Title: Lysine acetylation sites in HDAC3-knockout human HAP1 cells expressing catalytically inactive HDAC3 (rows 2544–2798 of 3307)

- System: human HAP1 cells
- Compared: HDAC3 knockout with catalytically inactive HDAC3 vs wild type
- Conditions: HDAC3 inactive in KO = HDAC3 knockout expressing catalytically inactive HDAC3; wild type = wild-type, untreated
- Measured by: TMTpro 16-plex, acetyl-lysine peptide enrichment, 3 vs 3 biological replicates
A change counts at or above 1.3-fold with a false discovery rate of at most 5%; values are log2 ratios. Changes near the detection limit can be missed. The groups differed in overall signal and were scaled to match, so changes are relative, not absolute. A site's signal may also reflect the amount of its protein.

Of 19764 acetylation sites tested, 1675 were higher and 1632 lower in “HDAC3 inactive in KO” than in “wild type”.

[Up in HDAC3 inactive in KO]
symbol	site	accession	log2 fold change
NUP210	K1020	Q8TEM1	+0.5
RPP30	K262	P78346	+0.5
CHERP	K18	Q8IWX8	+0.5
TMEM41B	K182	Q5BJD5	+0.5
KDM6A	K799	O15550	+0.5
AQR	K576	O60306	+0.5
BRD4	K317	O60885	+0.5
MDN1	K600	Q9NU22	+0.5
CECR2	K364	Q9BXF3	+0.5
ARID1A	K1830	O14497	+0.5
NOC2L	K516	Q9Y3T9	+0.5
CAMK2D	K461	Q13557	+0.5
SKI	K351	P12755	+0.5
CANX	K87	P27824	+0.5
ARID1A	K1819	O14497	+0.5
ZMYM3	K624	Q14202	+0.5
PHF3	K889	Q92576	+0.5
CHD7	K2329	Q9P2D1	+0.5
ZMYM4	K704	Q5VZL5	+0.5
PTGES3	K33	Q15185	+0.5
DDX55	K254	Q8NHQ9	+0.5
RAI1	K1083	Q7Z5J4	+0.5
CANX	K384	P27824	+0.5
CETN3	K13	O15182	+0.5
EED	K19	O75530	+0.5
MGA	K2203	Q8IWI9	+0.5
P4HA2	K300	O15460	+0.5
HNRNPAB	K215	Q99729	+0.5
ZMYM3	K308	Q14202	+0.5
WAPL	K162	Q7Z5K2	+0.5
NSD2	K404	O96028	+0.5
NOP58	K444	Q9Y2X3	+0.5
SLC16A3	K448	O15427	+0.5
TCF20	K619	Q9UGU0	+0.5
RANBP1	K183	P43487	+0.5
API5	K202	Q9BZZ5	+0.5
SNW1	K531	Q13573	+0.5
BIRC6	K1216	Q9NR09	+0.5
TOP2A	K1484	P11388	+0.5
BIN1	K20	O00499	+0.5
GTPBP4	K93	Q9BZE4	+0.5
SNRNP200	K2087	O75643	+0.5
ATF6	K201	P18850	+0.5
ICE1	K499	Q9Y2F5	+0.5
RRP15	K114	Q9Y3B9	+0.5
ZMYM2	K491	Q9UBW7	+0.5
GTPBP4	K36	Q9BZE4	+0.5
DDX24	K172	Q9GZR7	+0.5
MYEF2	K538	Q9P2K5	+0.5
DHCR24	K301	Q15392	+0.5
MYH10	K1590	P35580	+0.5
RBM26	K510	Q5T8P6	+0.5
PHC2	K675	Q8IXK0	+0.5
RRBP1	K598	Q9P2E9	+0.5
KMT2D	K2246	O14686	+0.5
TBCE	K145	Q15813	+0.5
DDX18	K571	Q9NVP1	+0.5
CDYL	K508	Q9Y232	+0.5
CSRP1	K91	P21291	+0.5
HAUS6	K497	Q7Z4H7	+0.5
NOL8	K582	Q76FK4	+0.5
PML	K400	P29590	+0.5
DDX21	K658	Q9NR30	+0.5
EEF1A1	K376	P68104	+0.5
EPS15	K788	P42566	+0.5
PSIP1	K216	O75475	+0.5
DDX18	K584	Q9NVP1	+0.5
PUM3	K157	Q15397	+0.5
PHF6	K21	Q8IWS0	+0.5
IGF2BP1	K450	Q9NZI8	+0.5
ERCC3	K526	P19447	+0.5
RIF1	K521	Q5UIP0	+0.5
MATR3	K637	P43243	+0.5
MCM5	K627	P33992	+0.5
PJA1	K270	Q8NG27	+0.5
TCOF1	K244	Q13428	+0.5
KIF20A	K770	O95235	+0.5
ACTN1	K478	P12814	+0.5
PRKCA	K628	P17252	+0.5
DHX9	K596	Q08211	+0.5
WDR76	K82	Q9H967	+0.5
SMARCA5	K799	O60264	+0.5
ZMYM2	K532	Q9UBW7	+0.5
ZC3H11A	K320	O75152	+0.5
P4HB	K65	P07237	+0.5
ZNF280C	K308	Q8ND82	+0.5
ZNF638	K1441	Q14966	+0.5
TOP1	K439	P11387	+0.5
MDN1	K5098	Q9NU22	+0.5
PRKDC	K700	P78527	+0.5
PLK1	K358	P53350	+0.5
CDK12	K973	Q9NYV4	+0.5
RRP12	K789	Q5JTH9	+0.5
DHX9	K755	Q08211	+0.5
CRK	K253	P46108	+0.5
RSL1D1	K244	O76021	+0.5
EMG1	K154	Q92979	+0.5
ATP2B1	K365	P20020	+0.5
NKAP	K112	Q8N5F7	+0.5
NOLC1	K579	Q14978	+0.5
POLR1B	K853	Q9H9Y6	+0.5
SNX8	K336	Q9Y5X2	+0.5
TCOF1	K393	Q13428	+0.5
AKAP8L	K423	Q9ULX6	+0.5
ZFHX3	K724	Q15911	+0.5
RCL1	K114	Q9Y2P8	+0.5
SLC25A5	K49	P05141	+0.5
DDX24	K815	Q9GZR7	+0.5
DOT1L	K1409	Q8TEK3	+0.5
GTSE1	K254	Q9NYZ3	+0.5
DDX21	K286	Q9NR30	+0.5
FYTTD1	K268	Q96QD9	+0.5
ACTN1	K195	P12814	+0.5
WAPL	K763	Q7Z5K2	+0.5
KHDRBS1	K169	Q07666	+0.5
PRKDC	K2366	P78527	+0.5
PRRC2C	K2877	Q9Y520	+0.5
PAGR1	K203	Q9BTK6	+0.5
NOP58	K93	Q9Y2X3	+0.5
VDAC2	K74	P45880	+0.5
FDFT1	K358	P37268	+0.5
SF3A3	K489	Q12874	+0.5
KDM2A	K1029	Q9Y2K7	+0.5
THOC2	K1099	Q8NI27	+0.5
RPP40	K19	O75818	+0.5
SCAF1	K943	Q9H7N4	+0.5
CDC37	K78	Q16543	+0.5

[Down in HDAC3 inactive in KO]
gene	residue	accession	log2 fold change
STK39	K520	Q9UEW8	-0.5
DNAJB1	K21	P25685	-0.5
ANP32A	K86	P39687	-0.5
NDRG3	K286	Q9UGV2	-0.5
SPTAN1	K1698	Q13813	-0.5
EEF1A2	K244	Q05639	-0.5
CLIP1	K706	P30622	-0.5
PAFAH1B2	K155	P68402	-0.5
ARCN1	K11	P48444	-0.5
YME1L1	K737	Q96TA2	-0.5
PFKP	K625	Q01813	-0.5
CNP	K217	P09543	-0.5
PSAT1	K362	Q9Y617	-0.5
ARCN1	K335	P48444	-0.5
GARS1	K219	P41250	-0.5
ZNF148	K219	Q9UQR1	-0.5
RPL8	K42	P62917	-0.5
MYH9	K1867	P35579	-0.5
VDAC1	K197	P21796	-0.5
RMDN1	K272	Q96DB5	-0.5
COPS4	K251	Q9BT78	-0.5
SPART	K481	Q8N0X7	-0.5
PABPC4	K240	Q13310	-0.5
ATP5F1E	K21	P56381	-0.5
DDX28	K386	Q9NUL7	-0.5
IDH3B	K135	O43837	-0.5
RPL13	K16	P26373	-0.5
RUVBL1	K7	Q9Y265	-0.5
PYROXD1	K109	Q8WU10	-0.5
TRIM25	K332	Q14258	-0.5
HPF1	K19	Q9NWY4	-0.5
TBCA	K28	O75347	-0.5
KLC2	K381	Q9H0B6	-0.5
UBE2T	K149	Q9NPD8	-0.5
HSPA1A	K595	P0DMV8	-0.5
PDCD6IP	K638	Q8WUM4	-0.5
UBE2N	K74	P61088	-0.5
PIN4	K47	Q9Y237	-0.5
RPL23A	K110	P62750	-0.5
GOT2	K59	P00505	-0.5
TUBA1C	K370	Q9BQE3	-0.5
YWHAG	K77	P61981	-0.5
DNAJA2	K134	O60884	-0.5
PITPNA	K152	Q00169	-0.5
THUMPD3	K373	Q9BV44	-0.5
RRM1	K376	P23921	-0.5
WDR1	K223	O75083	-0.5
MSN	K514	P26038	-0.5
RPS25	K94	P62851	-0.5
TLE5	K44	Q08117	-0.5
RAD23B	K63	P54727	-0.5
MAP4	K933	P27816	-0.5
FKBP4	K409	Q02790	-0.5
FKBP3	K52	Q00688	-0.5
TALDO1	K71	P37837	-0.5
IPO9	K865	Q96P70	-0.5
GAPDH	K139	P04406	-0.5
BRI3BP	K43	Q8WY22	-0.5
CAST	K146	P20810	-0.5
STRAP	K122	Q9Y3F4	-0.5
MAPRE1	K83	Q15691	-0.5
TK1	K54	P04183	-0.5
EIF3G	K172	O75821	-0.5
AHNAK	K748	Q09666	-0.5
PA2G4	K22	Q9UQ80	-0.5
CNN2	K66	Q99439	-0.5
MYO5A	K567	Q9Y4I1	-0.5
SET	K172	Q01105	-0.5
EXOSC10	K408	Q01780	-0.5
RB1	K289	P06400	-0.5
PREP	K81	P48147	-0.5
FARSB	K88	Q9NSD9	-0.5
PDXK	K253	O00764	-0.5
FAM120A	K12	Q9NZB2	-0.5
HSPA8	K187	P11142	-0.5
ARPC2	K117	O15144	-0.5
LDHB	K318	P07195	-0.5
PFKP	K724	Q01813	-0.5
USO1	K815	O60763	-0.5
HSP90AA1	K431	P07900	-0.5
VARS1	K246	P26640	-0.5
EZR	K344	P15311	-0.5
IPO9	K773	Q96P70	-0.5
CAPN1	K84	P07384	-0.5
NUDT11	K121	Q96G61	-0.5
OXSR1	K52	O95747	-0.5
MYH9	K1454	P35579	-0.5
UFC1	K114	Q9Y3C8	-0.5
MTHFD1	K705	P11586	-0.5
UBA1	K843	P22314	-0.5
MRPS27	K274	Q92552	-0.5
RPL13A	K197	P40429	-0.5
CCT5	K232	P48643	-0.5
GLO1	K60	Q04760	-0.5
MYH9	K1918	P35579	-0.5
FKBP3	K89	Q00688	-0.5
EIF5B	K628	O60841	-0.5
HAT1	K15	O14929	-0.5
HSPA1A	K246	P0DMV8	-0.5
PSMA5	K192	P28066	-0.5
FH	K473	P07954	-0.5
VDAC3	K109	Q9Y277	-0.4
IARS1	K885	P41252	-0.4
SSB	K276	P05455	-0.4
PFKP	K688	Q01813	-0.4
EEF2	K283	P13639	-0.4
RPL8	K144	P62917	-0.4
PIN4	K11	Q9Y237	-0.4
UGDH	K329	O60701	-0.4
NME7	K173	Q9Y5B8	-0.4
ADSL	K82	P30566	-0.4
H1-4	K52	P10412	-0.4
RANBP1	K76	P43487	-0.4
HARS1	K477	P12081	-0.4
ATP2A2	K204	P16615	-0.4
GLO1	K148	Q04760	-0.4
TARS1	K660	P26639	-0.4
AHSA1	K273	O95433	-0.4
H1-4	K106	P10412	-0.4
PLCB3	K1144	Q01970	-0.4
AIFM1	K606	O95831	-0.4
METAP1	K49	P53582	-0.4
EPB41L3	K398	Q9Y2J2	-0.4
TAP1	K732	Q03518	-0.4
NCOA7	K519	Q8NI08	-0.4
CHORDC1	K89	Q9UHD1	-0.4
IVD	K318	P26440	-0.4
SCAMP3	K101	O14828	-0.4